== LOC100191507 WPP domain-containing protein, Zea mays [B4F917] ==

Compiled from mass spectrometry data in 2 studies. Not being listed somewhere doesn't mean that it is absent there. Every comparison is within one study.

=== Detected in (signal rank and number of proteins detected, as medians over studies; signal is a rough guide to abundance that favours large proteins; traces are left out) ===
leaf	#900 of 1500 (1 study)

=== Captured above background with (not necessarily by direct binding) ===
BAM1D-TurboID pull-down vs LTI6A-TurboID control pull-down, in streptavidin pull-downs from shoot apices of maize plants treated with biotin: quantified only in BAM1D-Turbo (n=3)
BAM1D-TurboID pull-down vs non-transgenic pull-down, in streptavidin pull-downs from shoot apices of maize plants treated with biotin vs streptavidin pull-downs from shoot apices of maize non-transgenic plants treated with biotin: quantified only in BAM1D-Turbo (n=3)